Title: Piezo1 Piezo-type mechanosensitive ion channel component 1, Mus musculus [E2JF22]

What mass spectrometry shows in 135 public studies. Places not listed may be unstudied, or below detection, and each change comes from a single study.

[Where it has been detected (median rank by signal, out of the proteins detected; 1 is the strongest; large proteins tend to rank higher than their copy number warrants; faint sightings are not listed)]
- tendon — #630 of 2300 (1 study)
- muscle stem cells — #1200 of 6900 (1 study)
- fibroblasts — #1400 of 7900 (1 study)
- urine — #710 of 2000 (1 study)
- glomeruli — #1600 of 9700 (1 study)
- podocytes — #1400 of 5500 (2 studies, 600 to 2300)
- lung fibroblasts — #1700 of 7100 (1 study)
- E0771 cells — #1600 of 6000 (1 study)
- T-cell blasts — #1400 of 4100 (1 study)
- B16-F10 cells — #1900 of 7400 (1 study)
- tenocytes — #1700 of 6200 (1 study)
- bone marrow-derived macrophages (Mus musculus with Mycobacterium avium) — #1100 of 2100 (1 study)
- cortical GFP-negative cells — #1300 of 3200 (1 study)
- KP-1 cells — #1400 of 3600 (1 study)
- cortical astrocytes — #1900 of 6500 (1 study)
- reticulocytes — #1300 of 2700 (1 study)
- C2C12 myotubes — #1800 of 5300 (2 studies, 920 to 2700)
- pericytes — #1800 of 5000 (1 study)
- bEnd.3 cells — #2000 of 5300 (2 studies, 1600 to 2300)
- primary myoblasts — #1900 of 5000 (2 studies, 1700 to 2100)
- MutuDC cells — #2200 of 6400 (1 study)
- cardiac endothelial cells — #1400 of 2100 (1 study)
- C2C12 cells — #2600 of 7200 (1 study)
- kidney glomerulus — #2900 of 8800 (1 study)
- osteoclasts — #1900 of 3400 (1 study)
- bone marrow-derived macrophages — #2600 of 6400 (4 studies, 2300 to 4300)
- embryonic fibroblasts — #2600 of 6400 (19 studies, middle half 1900 to 3100)
- cerebral microvessels — #1600 of 2300 (1 study)
- KPK cells — #2000 of 3700 (1 study)
- lymph node fibroblastic reticular cells — #1800 of 2800 (1 study)
- NIH-3T3 cells — #2800 of 6200 (4 studies, 1900 to 4200)
- peritoneal exudate cells — #2500 of 4700 (1 study)
- LLC cells — #2700 of 5500 (1 study)
- glomerulus — #3000 of 6200 (2 studies, 2800 to 3100)
- ileum — #2900 of 6100 (1 study)
- hepatoma cells — #3500 of 8600 (1 study)
- gonadal white adipocytes — #3300 of 7600 (1 study)
- glomerular endothelial cells — #2400 of 4000 (1 study)
- N9 microglia — #3100 of 6300 (1 study)
- NSC-34 cells — #3200 of 6300 (1 study)
- calvarial osteoblasts — #2800 of 4800 (1 study)
- proximal colon — #3200 of 5900 (1 study)
- distal colon — #3200 of 6000 (1 study)
- J774A.1 cells — #3200 of 5900 (1 study)
- Th17 cells — #3300 of 6000 (1 study)
- B16 cells — #3300 of 5600 (1 study)
- kidney — #3600 of 6700 (5 studies, 3300 to 7100)
- macrophages — #3300 of 5500 (2 studies, 3100 to 3500)
- lung — #3800 of 7000 (9 studies, middle half 3100 to 3900)
- cytotoxic T cells — #3800 of 6800 (2 studies, 3400 to 4200)
- peritoneal mast cells — #3300 of 4700 (1 study)
- brain endothelial cells — #4100 of 7200 (1 study)
- Neuro-2a cells — #4100 of 7200 (2 studies, 4000 to 4300)
- bone marrow inflammatory monocytes — #4000 of 6700 (1 study)
- embryonic stem cells — #4100 of 6800 (7 studies, 2400 to 4600)
- lung tumor — #3700 of 5500 (1 study)
- skin fibroblasts — #3700 of 5400 (1 study)
- IMG microglial cells — #4500 of 7700 (2 studies, 3900 to 5000)
- forebrain — #4700 of 7600 (1 study)
- posterior presomitic mesoderm — #4600 of 7400 (1 study)
- colon epithelial cells — #4800 of 7700 (1 study)
- anterior presomitic mesoderm — #4700 of 7500 (1 study)
- testis — #4900 of 7200 (1 study)
- spinal cord macrophages — #5400 of 8400 (1 study)
- blood progenitor cells — #5400 of 8300 (1 study)
- brown adipose tissue — #5500 of 7900 (1 study)
- visceral adipose tissue — #6000 of 8700 (1 study)
- subcutaneous adipose tissue — #6100 of 8700 (1 study)

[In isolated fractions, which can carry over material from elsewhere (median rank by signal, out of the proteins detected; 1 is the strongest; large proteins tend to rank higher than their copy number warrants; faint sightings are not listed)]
- tail tendon, high salt/SDS extract — #86 of 1100 (1 study)
- embryonic stem cells, cell surface — #110 of 1000 (1 study)
- embryonic fibroblasts, cell surface — #84 of 570 (1 study)
- cerebellum, synaptic membranes — #370 of 3000 (1 study)
- bone marrow-derived macrophages, phagosomes — #400 of 2100 (1 study)
- prefrontal cortex, synaptic membranes — #580 of 3100 (1 study)
- primary myoblasts, cytoplasm — #680 of 3800 (1 study)
- hippocampus, synaptic membranes — #660 of 2900 (1 study)
- embryonic fibroblasts, membranes — #840 of 3700 (1 study)
- E0771 LM2 cells, plasma membrane — #880 of 3300 (1 study)
- T-cell blasts, exosomes — #930 of 3500 (1 study)
- brain endothelial cells, extracellular vesicles — #1400 of 4900 (1 study)
- bone marrow, membranes — #2300 of 8900 (1 study)

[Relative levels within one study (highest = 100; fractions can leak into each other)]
- fractions of 4T1 cells: motile vesicles 100, blebbisomes 59, 2800 g pellet 39, large extracellular vesicles 23, down to small extracellular vesicles 11

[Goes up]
- CD3/CD28 activation for 24 h vs non-stimulated, empty vector [primary CD4+ T cells from mice transduced with an empty vector]: 1.8x (n=4)
- CD3/CD28 activation for 48 h vs non-stimulated, empty vector [primary CD4+ T cells from mice transduced with an empty vector]: 2.5x (n=4)
- CD3/CD28 stimulation for 48 h vs not stimulated, Foxk1 knockout [CD8+ T cells from wild-type mice]: 4.4x (n=4)
- wild-type C. rodentium-attached cells (6 dpi) vs uninfected [EpCAM+ colonic epithelial cells sorted from distal colon of C57BL/6 mice]: 1.8x (n=3)
- CRM12 C. rodentium-attached cells (6 dpi) vs uninfected [EpCAM+ colonic epithelial cells sorted from distal colon of C57BL/6 mice]: 1.8x (n=3)
- CYLD-deficient vs wild-type, day 3 of reprogramming [mouse embryonic fibroblasts and early iPSC colonies during reprogramming with Yamanaka factors]: 1.7x (n=3)
- serum/LIF steady state vs 2iL ground state [mouse E14Tg2a embryonic stem cells]: 2.3x (n=3)
- epiblast-like stem cells (72 h) vs 2iL ground state [mouse E14Tg2a embryonic stem cells]: 6.7x (n=3)
- 2iL to serum/LIF for 1 day vs 2iL [mouse E14Tg2a embryonic stem cells]: 3.4x (n=3)
- 2iL to serum/LIF for 3 days vs 2iL [mouse E14Tg2a embryonic stem cells]: 6.4x (n=3)
- 2iL to serum/LIF for 7 days vs 2iL [mouse E14Tg2a embryonic stem cells]: 3.1x (n=3)
- Elp3 knockout vs control, both DMSO [mouse EPP2 pancreatic cancer cells with doxycycline-induced Cas9]: 1.7x (n=5)
- Ctu1 knockout vs control, both with 50 nM rapamycin [mouse EPP2 pancreatic cancer cells with doxycycline-induced Cas9]: 1.7x (n=5)
- Elp3 knockout vs control, both with 50 nM rapamycin [mouse EPP2 pancreatic cancer cells with doxycycline-induced Cas9]: 2x (n=5)
- 50 nM rapamycin (40 h) vs DMSO in Ctu1 knockout cells [mouse EPP2 pancreatic cancer cells with doxycycline-induced Cas9]: 1.5x (n=5)
- AML1-ETO-driven vs MLL-AF9-driven leukemia [leukemia stem cell-enriched GFP+Kit+ bone marrow cells from mice transplanted with LSK cells transduced with an oncogene]: 2.7x (n=4)
- IgE and IL-33 vs untreated [cultured primary mouse mast cells]: 1.7x (n=4)
- IL-4 and IL-33 vs untreated [cultured primary mouse mast cells]: 2x (n=4)
- IgE, IL-4 and IL-33 vs untreated [cultured primary mouse mast cells]: 1.6x (n=4)
- day 21 vs day 7 of osteogenic differentiation [matrix vesicles isolated from extracellular matrix of MC3T3-E1 mouse osteoblast cultures]: 1.9x (n=3)
- pathogenic Th2 (TSLP + anti-GITR) vs classical Th2 polarisation, in HDAC1 knockout cells [in vitro polarised CD4+ T cells from spleen and lymph nodes of mice]: 1.5x (n=4)

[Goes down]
- Eif4a1 knockout vs wild type [splenic B cells from Cd23-cre mice activated for 24 h on CD40L-expressing feeder cells with IL-4]: 2.6x (n=3)
- LPS plus dexamethasone vs LPS alone (24 h) [bone marrow-derived macrophages differentiated in vitro with M-CSF from C57BL/6J mice]: 1.6x (n=4)
- day 3 vs day 0 of reprogramming, wild-type [mouse embryonic fibroblasts and early iPSC colonies during reprogramming with Yamanaka factors]: 1.7x (n=3)
- Clpp knockout plus Lonp1 knockdown vs control [immortalized mouse embryonic fibroblasts]: quantified only in control (n=3)
- Lonp1 siRNA knockdown vs non-targeting siRNA, both in Clpp knockout cells [immortalized mouse embryonic fibroblasts]: quantified only in CLPP KO (n=3)
- 48 h vs 0 h [mouse embryonic stem cell-derived gastruloids]: 2.4x (n=3)
- 72 h vs 0 h [mouse embryonic stem cell-derived gastruloids]: 2.3x (n=3)
- 96 h vs 0 h [mouse embryonic stem cell-derived gastruloids]: 2.7x (n=3)

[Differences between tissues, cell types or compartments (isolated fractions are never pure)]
- MoVes vs small EVs [extracellular vesicles from mouse 4T1 breast cancer cells]: 11x higher (n=3)
- MoVes vs large EVs [extracellular vesicles from mouse 4T1 breast cancer cells]: 3.8x higher (n=3)
- cerebellum vs hippocampus, males [Mus musculus synaptic membranes]: 1.7x higher (n=4)
- GFP-positive interneurons vs GFP-negative cells, both from sham mice [Mus musculus]: 2x higher (n=6)
- mesangial cells vs endothelial cells [Mus musculus]: quantified only in endothelial (n=5)
- TIS vs parental cell lysate [Mus musculus T-cell blasts]: 1.6x higher (n=3)
- exosomes vs parental cell lysate [Mus musculus T-cell blasts]: 2.3x higher (n=3)

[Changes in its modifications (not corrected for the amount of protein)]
- S1385 phosphorylation (E2JF22): 4OHT induction of cRAF-ErT2 (2 h) vs non-induced, both with DMSO [Erk1-knockout, Erk2-null mouse embryonic stem cells expressing analogue-sensitive Erk2 Q103A and inducible cRAF-ErT2]: 2x higher (n=3)
- S1385 phosphorylation (E2JF22): 32 °C vs 37 °C, both in 350 mOsm/l medium [quiescent primary lung fibroblasts from mice, grown to confluence in culture]: 1.7x higher (n=2)
- S1389 phosphorylation (UID93754): 1 Gy X-rays vs unirradiated, 5 min after irradiation [mouse IB10 embryonic stem cells]: 4.4x higher (n=6)
- S1390 phosphorylation (E2JF22): JAK2 V617F vs wild-type JAK2, both untreated [mouse Ba/F3 pro-B cells expressing JAK2]: quantified only in V617F untreated (n=4)
- S1390 phosphorylation (UID93755): 1 Gy X-rays vs unirradiated, 5 min after irradiation [mouse IB10 embryonic stem cells]: 4.4x higher (n=6)
- S1646 phosphorylation (E2JF22): TNF vs untreated, both insulin-stimulated [mouse 3T3-L1 adipocytes differentiated in culture]: 1.6x higher (n=4)
- S1646 phosphorylation (E2JF22): Fgfr2 lacking exon 18 overexpression vs GFP [mouse NMuMG mammary epithelial cells stably expressing the indicated construct]: 2x higher (n=4)
- S1646 phosphorylation (E2JF22): Fgfr2 lacking exon 18 vs full-length Fgfr2 [mouse NMuMG mammary epithelial cells stably expressing the indicated construct]: 1.6x higher (n=4)